# MARCKSL1 (MARCKS-related protein), Homo sapiens (entries 1 to 268 of 1072)

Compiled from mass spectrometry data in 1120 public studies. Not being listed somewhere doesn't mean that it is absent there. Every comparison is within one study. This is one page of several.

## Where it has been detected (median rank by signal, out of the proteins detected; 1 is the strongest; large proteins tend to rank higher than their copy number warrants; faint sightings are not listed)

• telencephalic organoids: no. 27 of 5900 (1 study)
• frontal lobe: no. 29 of 3000 (1 study)
• mammary xenograft tumor (Homo sapiens with Mus musculus): no. 61 of 8100 (1 study)
• iPSC-derived dopaminergic neurons: no. 100 of 8800 (1 study)
• IMR-90 cells: no. 93 of 7500 (1 study)
• iPSC-derived midbrain dopaminergic neurons: no. 110 of 6800 (2 studies, 100 to 120)
• Huh7 cells (Homo sapiens with Dengue virus): no. 70 of 1800 (1 study)
• Huh7 cells (Homo sapiens with Poliovirus): no. 74 of 1800 (1 study)
• double-positive cells: no. 130 of 5800 (1 study)
• neurons: no. 140 of 5800 (1 study)
• Huh7 cells (Homo sapiens with Zika virus): no. 85 of 1800 (1 study)
• Flp-In T-REx 293 cells: no. 210 of 8300 (1 study)
• Huh7 xenograft tumor (Homo sapiens with Mus musculus): no. 160 of 4400 (1 study)
• iPSC-derived midbrain progenitor cells: no. 190 of 6700 (1 study)
• iPSC-derived neural cells: no. 220 of 8300 (1 study)
• pluripotent stem cells: no. 190 of 5600 (1 study)
• iPSC-derived neural stem cells: no. 110 of 1500 (1 study)
• stem cell-derived islets: no. 210 of 4700 (1 study)
• iPSC-derived retinal pigment epithelium: no. 280 of 7600 (1 study)
• iPSC-derived cardiomyocyte differentiation culture: no. 210 of 4400 (1 study)
• Ewing sarcoma cells: no. 290 of 7300 (1 study)
• neural stem cells: no. 310 of 8400 (2 studies, 28 to 600)
• neural stem cell spheroids: no. 180 of 2600 (1 study)
• HEK293 Flp-In cells: no. 330 of 8400 (1 study)
• skeletal muscle organoids: no. 110 of 920 (1 study)
• HMy2.C1R cells: no. 320 of 7700 (1 study)
• induced neurons: no. 290 of 5900 (5 studies, 56 to 4000)
• Flp-In 293 cells: no. 330 of 7700 (1 study)
• iPSC-derived neuronal cells: no. 340 of 7600 (1 study)
• VCaP cells: no. 320 of 6300 (2 studies, 180 to 460)
• iPSC-derived neural stem cells (Homo sapiens with Dengue virus): no. 160 of 1500 (1 study)
• pluripotent stem cell-derived neurons: no. 260 of 4100 (1 study)
• LNCaP AI cells: no. 360 of 6700 (1 study)
• neural progenitor cells: no. 350 of 5700 (5 studies, 29 to 1200)
• monocyte-derived mature dendritic cells: no. 300 of 3900 (1 study)
• SH-SY5Y cells: no. 420 of 7300 (14 studies, middle half 180 to 1200)
• duodenum: no. 180 of 1200 (1 study)
• subplate: no. 150 of 830 (1 study)
• SK-MEL-239 cells: no. 360 of 4700 (1 study)
• LGG275 astrocytoma cells: no. 390 of 5300 (1 study)
• dorsal subventricular zone: no. 150 of 770 (1 study)
• lateral ganglionic eminence: no. 150 of 770 (1 study)
• 451Lu cells: no. 340 of 4000 (1 study)
• NLF cells: no. 340 of 3600 (1 study)
• striatum: no. 160 of 840 (1 study)
• hippocampal graft (Homo sapiens with Mus musculus): no. 500 of 7600 (1 study)
• endothelial colony forming cells: no. 530 of 8300 (1 study)
• MCF7-TR cells: no. 210 of 1300 (1 study)
• DAOY cells: no. 490 of 7000 (1 study)
• COR-L24 cells: no. 540 of 8500 (1 study)
• MFM223 and MDA-MB-231 cells: no. 500 of 6900 (1 study)
• BeWo b30 cells: no. 380 of 4000 (1 study)
• LPS141 cells: no. 500 of 6600 (1 study)
• Mast97 cells: no. 570 of 8700 (1 study)
• NBL-S cells: no. 390 of 3900 (1 study)
• kidney endothelial cells: no. 580 of 8500 (1 study)
• iPSC-derived neural stem cells (Homo sapiens with Zika virus): no. 240 of 1500 (1 study)
• NT2 cells: no. 500 of 6100 (2 studies, 94 to 900)
• MAST109 cells: no. 600 of 8700 (1 study)
• LS174T cells: no. 450 of 4700 (2 studies, 250 to 640)
• trophectoderm-like cells: no. 620 of 8600 (1 study)
• cerebral organoids: no. 480 of 5100 (8 studies, middle half 290 to 700)
• medial ganglionic eminence: no. 190 of 760 (1 study)
• liver endothelial cells: no. 640 of 8400 (1 study)
• cerebellar white matter: no. 210 of 890 (1 study)
• cardiac endothelial cells: no. 650 of 8400 (1 study)
• brain endothelial cells: no. 660 of 8500 (1 study)
• KM12SM cells: no. 580 of 6700 (1 study)
• HPB-ALL cells: no. 410 of 3200 (1 study)
• glioblastoma: no. 430 of 3600 (5 studies, 220 to 1300)
• substantia nigra: no. 500 of 4800 (3 studies, 350 to 1100)
• high-grade glioma: no. 430 of 3500 (2 studies, 270 to 600)
• neuroblastoma cells: no. 290 of 1600 (3 studies, 250 to 790)
• lung endothelial cells: no. 700 of 8500 (1 study)
• PSN1 cells: no. 710 of 8900 (1 study)
• SEM cells: no. 690 of 8100 (1 study)
• PC-3 cells: no. 640 of 6900 (7 studies, 320 to 1600)
• luminal progenitor cells: no. 600 of 5800 (1 study)
• SK-MEL-2 cells: no. 640 of 6600 (1 study)
• Kasumi-1 cells: no. 540 of 4500 (3 studies, 360 to 2200)
• KM12C cells: no. 670 of 6800 (1 study)
• amniotic fluid cells: no. 430 of 2700 (1 study)
• SK-N-BE(2) cells: no. 670 of 6600 (2 studies, 310 to 1000)
• monocyte-derived mature dendritic cells (Homo sapiens with Human alphaherpesvirus 2): no. 520 of 3900 (1 study)
• iPSC-derived astrocytes (Homo sapiens with JC polyomavirus): no. 720 of 7600 (1 study)
• cerebellar cortex: no. 280 of 1100 (2 studies, 220 to 350)
• SK-N-SH cells (Homo sapiens with Japanese encephalitis virus): no. 480 of 3200 (1 study)
• brain organoids (Homo sapiens with Oropouche virus): no. 610 of 5200 (1 study)
• HSB-2 cells: no. 500 of 3300 (1 study)
• colorectal adenoma: no. 620 of 5200 (2 studies, 350 to 900)
• HAP1 cells: no. 720 of 6700 (10 studies, middle half 500 to 1000)
• iPSC-derived skeletal muscle cells: no. 300 of 1200 (1 study)
• A2780 cells: no. 690 of 6100 (4 studies, 480 to 950)
• monocyte-derived mature dendritic cells (Homo sapiens with Human alphaherpesvirus 1): no. 550 of 3900 (1 study)
• B-ALL cells: no. 380 of 1800 (1 study)
• melanoma tumor: no. 460 of 2700 (1 study)
• Huh7 cells (Homo sapiens with SARS coronavirus): no. 720 of 6500 (1 study)
• SW1463 cells: no. 830 of 8600 (1 study)
• SK-N-SH cells: no. 520 of 3300 (1 study)
• iPSC-derived cortical neurons: no. 670 of 5500 (2 studies, 49 to 1300)
• cytotrophoblast progenitor cells: no. 500 of 2900 (1 study)
• RCC4 cells: no. 740 of 6300 (1 study)
• EBC-1 cells: no. 660 of 5000 (2 studies, 580 to 730)
• colon cancer cells: no. 730 of 6100 (1 study)
• KCNR cells: no. 870 of 8700 (1 study)
• NT2-D1 cells: no. 650 of 4800 (1 study)
• H9 embryonic stem cells: no. 640 of 4600 (1 study)
• cortical neurons: no. 450 of 2200 (1 study)
• H441 cells: no. 840 of 7600 (3 studies, 780 to 1400)
• HEK293 cells: no. 720 of 5500 (49 studies, middle half 500 to 1400)
• spinal cord: no. 280 of 820 (1 study)
• blood outgrowth endothelial cells: no. 900 of 8300 (1 study)
• CuFi-5 cells: no. 610 of 3700 (1 study)
• SW620 cells: no. 710 of 5000 (6 studies, 360 to 2700)
• ChiPS4 cells: no. 620 of 3900 (1 study)
• SUP-T1 cells: no. 530 of 2700 (2 studies, 310 to 740)
• iPSC-derived neurons: no. 830 of 6600 (5 studies, 67 to 1200)
• HUVEC: no. 760 of 5400 (6 studies, 270 to 2000)
• SF188 cells: no. 540 of 2800 (1 study)
• WM989-A6-G3 cells: no. 180 of 280 (1 study)
• umbilical vein endothelial cells: no. 760 of 5400 (5 studies, 400 to 2300)
• MD55A3 cells: no. 910 of 7700 (1 study)
• embryonic stem cells: no. 880 of 7100 (6 studies, 310 to 1300)
• SK-N-SH cells (Homo sapiens with West Nile virus): no. 590 of 3200 (1 study)
• DKFZ-BT40 cells: no. 790 of 5600 (1 study)
• rectal cancer: no. 670 of 4000 (1 study)
• 143B cells: no. 710 of 4500 (1 study)
• cortical organoids: no. 740 of 4800 (5 studies, 81 to 2800)
• prostate tumor xenograft: no. 410 of 1500 (1 study)
• SUIT-2.028 cells: no. 450 of 1700 (1 study)
• glioblastoma primary cells: no. 600 of 3200 (1 study)
• KARPAS-45 cells: no. 620 of 3400 (1 study)
• OCI-AML3 cells: no. 720 of 4300 (3 studies, 530 to 1800)
• lung microvascular endothelial cells: no. 740 of 4600 (1 study)
• iPSC-derived podocytes: no. 640 of 3400 (1 study)
• brainstem: no. 700 of 4000 (1 study)
• cerebellum: no. 680 of 3700 (4 studies, 250 to 1100)
• HEK293T cells: no. 800 of 5200 (41 studies, middle half 490 to 1300)
• LOUCY cells: no. 670 of 3600 (1 study)
• testicular peritubular cells: no. 560 of 2600 (2 studies, 560 to 570)
• 1411H cells: no. 510 of 2100 (1 study)
• lentoid bodies: no. 1000 of 8700 (1 study)
• induced pluripotent stem cells: no. 900 of 6400 (18 studies, middle half 480 to 1500)
• naive pluripotent stem cells: no. 730 of 4300 (1 study)
• 22Rv1 cells: no. 810 of 5100 (8 studies, middle half 680 to 1100)
• ERα-CALUX cells: no. 780 of 4700 (1 study)
• aortic endothelial cells: no. 880 of 6100 (2 studies, 860 to 910)
• epithelial cells: no. 610 of 2900 (1 study)
• pancreatic duct-like organoids: no. 740 of 4200 (1 study)
• hESC-derived organoids: no. 970 of 7200 (1 study)
• tumor: no. 910 of 6200 (1 study)
• BE(2)-C cells: no. 860 of 5400 (2 studies, 710 to 1000)
• PANC-1 and stellate cell co-culture: no. 550 of 2200 (1 study)
• intrahepatic cholangiocarcinoma cell lines: no. 600 of 2700 (1 study)
• Huh7 cells (Homo sapiens with MERS coronavirus): no. 970 of 6900 (1 study)
• ReN-derived astrocytes: no. 570 of 2300 (1 study)
• Huh7 cells: no. 990 of 7000 (12 studies, middle half 710 to 1800)
• OMM2.3 cells: no. 680 of 3300 (1 study)
• MelJuSo cells: no. 970 of 6700 (1 study)
• Huh-7 Lunet cells: no. 620 of 2700 (1 study)
• HGEK-16 gingival keratinocytes (Homo sapiens with Aggregatibacter actinomycetemcomitans): no. 690 of 3300 (1 study)
• prostate cancer cells: no. 1000 of 7100 (3 studies, 630 to 2300)
• ALL-SIL cells: no. 710 of 3300 (1 study)
• pancreatic cancer cell lines: no. 740 of 3500 (1 study)
• iPSC-derived cardiac cells: no. 1000 of 6800 (1 study)
• Panc-1 cells: no. 950 of 5600 (8 studies, middle half 760 to 1600)
• MO3.13 cells: no. 530 of 1700 (3 studies, 73 to 1000)
• liver sinusoidal endothelial cells: no. 1100 of 6800 (1 study)
• HT-29 cells: no. 1100 of 7100 (6 studies, 310 to 2900)
• 293T cells (Homo sapiens with Severe acute respiratory syndrome coronavirus 2): no. 1100 of 7600 (1 study)
• OCI-AML2 cells: no. 940 of 5200 (2 studies, 450 to 1400)
• HGEK-16 gingival keratinocytes (Homo sapiens with Aggregatibacter aphrophilus): no. 750 of 3300 (1 study)
• colon goblet cells: no. 1100 of 6800 (1 study)
• KG-1 cells: no. 1000 of 6000 (1 study)
• MOLT-4 cells: no. 1000 of 5600 (2 studies, 720 to 1300)
• PEER cells: no. 780 of 3400 (1 study)
• colon: no. 890 of 4300 (6 studies, 82 to 1900)
• WM-266-4 cells: no. 670 of 2500 (1 study)
• SK-MEL-147 cells: no. 1200 of 8000 (1 study)
• dermal lymphatic endothelial cells: no. 930 of 4600 (1 study)
• neuroepithelial stem cells: no. 780 of 3200 (1 study)
• CCRF-CEM cells: no. 830 of 3600 (1 study)
• K562 cells: no. 1100 of 6200 (19 studies, middle half 730 to 1300)
• enteroids: no. 1100 of 6300 (1 study)
• gastric cancer cell lines: no. 1200 of 7500 (1 study)
• MCF7 and T47D cells: no. 1200 of 7400 (1 study)
• epiretinal membrane: no. 480 of 1200 (1 study)
• SW48 cells: no. 820 of 3400 (1 study)
• medulla oblongata: no. 770 of 2900 (1 study)
• T24 cells: no. 1100 of 5700 (3 studies, 570 to 3200)
• differentiated SH-SY5Y cells: no. 520 of 1300 (1 study)
• ovary: no. 860 of 3600 (2 studies, 830 to 890)
• 293T cells: no. 1200 of 7600 (1 study)
• EA.hy926 cells: no. 1300 of 7900 (2 studies, 1000 to 1500)
• OVCAR-3 cells: no. 1200 of 7300 (3 studies, 1000 to 2800)
• KYSE-270 cells: no. 1300 of 8300 (1 study)
• P12-ICHIKAWA cells: no. 840 of 3300 (1 study)
• NB1 cells: no. 1300 of 8300 (2 studies, 1200 to 1400)
• brainstem organoids: no. 800 of 3000 (1 study)
• choroid plexus organoids: no. 1200 of 6300 (1 study)
• NIH:OVCAR-3 cells: no. 1000 of 4900 (1 study)
• SiHa cells (Homo sapiens with Human papillomavirus type 16): no. 930 of 3900 (1 study)
• RD cells: no. 1300 of 7700 (2 studies)
• iPSC-derived cardiomyocytes: no. 1000 of 4600 (6 studies, 280 to 2200)
• Calu-3 cells: no. 1300 of 7400 (2 studies, 510 to 2100)
• blastocyst: no. 1100 of 5800 (1 study)
• HK-2 cells: no. 1000 of 4600 (2 studies, 950 to 1100)
• brain: no. 1100 of 4900 (4 studies, 590 to 1200)
• HCT-15 cells: no. 1200 of 5900 (2 studies, 220 to 2100)
• colon organoids: no. 1100 of 4800 (2 studies, 810 to 1300)
• glioblastoma stem cells: no. 830 of 2900 (2 studies, 650 to 1000)
• breast tumor: no. 930 of 3700 (6 studies, 320 to 2100)
• KURAMOCHI cells: no. 1100 of 5100 (1 study)
• LNCaP cells: no. 1200 of 6000 (7 studies, 380 to 4200)
• DKFZ-BT66 cells: no. 1200 of 5700 (1 study)
• SK-N-BE(2) cells (Homo sapiens with Human alphaherpesvirus 3): no. 1200 of 5600 (1 study)
• BEAS-2B cells: no. 1100 of 5100 (2 studies, 860 to 1400)
• MNT-1 cells: no. 1200 of 5800 (2 studies, 1100 to 1200)
• colorectal cancer organoids: no. 1300 of 6300 (2 studies, 900 to 1600)
• medulloblastoma: no. 1400 of 7700 (2 studies, 590 to 2200)
• SD-1 cells: no. 1200 of 5700 (1 study)
• KM12L4a cells: no. 1200 of 5600 (1 study)
• melanoma: no. 1400 of 7300 (3 studies, 1400 to 2400)
• Ishikawa cells: no. 1200 of 5400 (2 studies, 840 to 1500)
• OVSAHO cells: no. 1100 of 5000 (1 study)
• mature monocyte-derived dendritic cells (Homo sapiens with human herpesvirus 2): no. 1000 of 3800 (1 study)
• dermal fibroblasts: no. 1200 of 5800 (4 studies, 830 to 3300)
• Caco-2 cells: no. 1200 of 5200 (5 studies, 620 to 2100)
• cholangiocytes: no. 1400 of 7500 (1 study)
• brain microvascular endothelial cells: no. 1100 of 4900 (5 studies, 820 to 1900)
• ME-1 cells: no. 1200 of 5800 (1 study)
• HGEK-16 gingival keratinocytes (Homo sapiens with Aggregatibacter aphrophilus with Aggregatibacter actinomycetemcomitans): no. 940 of 3300 (1 study)
• H460 cells: no. 1300 of 6500 (1 study)
• SW480 and SW620 cells: no. 990 of 3700 (1 study)
• iPS cells: no. 950 of 3400 (5 studies, 850 to 1400)
• white matter: no. 730 of 2000 (6 studies, 360 to 2000)
• A375 cells: no. 1200 of 5800 (13 studies, middle half 1000 to 2300)
• OVCAR-8 cells: no. 1300 of 6300 (2 studies, 1200 to 1400)
• embryoid bodies: no. 1400 of 7200 (1 study)
• MEG-01 cells: no. 1400 of 7300 (2 studies, 1100 to 1700)
• SK-N-BE(2)-C cells: no. 1100 of 4700 (1 study)
• kidney organoids: no. 1000 of 3800 (2 studies, 380 to 1700)
• IGROV1 cells: no. 1200 of 5200 (1 study)
• NCI-H2030 cells: no. 1200 of 5600 (2 studies, 1200 to 1300)
• Jurkat cells: no. 1200 of 5600 (17 studies, middle half 890 to 1600)
• Ewing sarcoma xenograft tumors (Homo sapiens with Mus musculus): no. 1200 of 5600 (1 study)
• MIA PaCa-2 cells: no. 1200 of 5100 (11 studies, middle half 910 to 1600)
• brown adipocytes: no. 920 of 3100 (1 study)
• A375R cells: no. 1200 of 5600 (1 study)
• HPAF-II cells: no. 1000 of 3800 (2 studies, 990 to 1100)
• hippocampus: no. 1100 of 4100 (3 studies, 820 to 1300)
• astrocytes (Homo sapiens with Severe acute respiratory syndrome coronavirus 2): no. 1200 of 5600 (1 study)
• SUIT-2 cells: no. 800 of 2300 (2 studies, 620 to 990)
• C3A cells: no. 990 of 3400 (1 study)
• pancreatic cancer cells: no. 1300 of 6300 (3 studies, 1300 to 1700)
• HGEK-16 gingival keratinocytes: no. 940 of 3100 (1 study)
• stem cell-derived cardiomyocyte aggregates: no. 1100 of 4000 (1 study)
• Patu-T cells: no. 900 of 2800 (1 study)
• intestinal organoids: no. 590 of 1200 (2 studies, 350 to 830)
• BLM cells: no. 1500 of 7700 (1 study)
• EGI-1 cells: no. 1300 of 5800 (1 study)
• iPSC-derived astrocytes: no. 1400 of 6800 (4 studies, 780 to 3000)
• tonsil: no. 1000 of 3600 (2 studies, 560 to 1500)
• RS4;11 cells: no. 1300 of 5800 (1 study)
• NB4 cells: no. 1400 of 6000 (1 study)
• transplanted colon organoids: no. 1200 of 4700 (1 study)
• JSQ-3 cells: no. 1000 of 3300 (1 study)
• TT cells: no. 1600 of 8100 (1 study)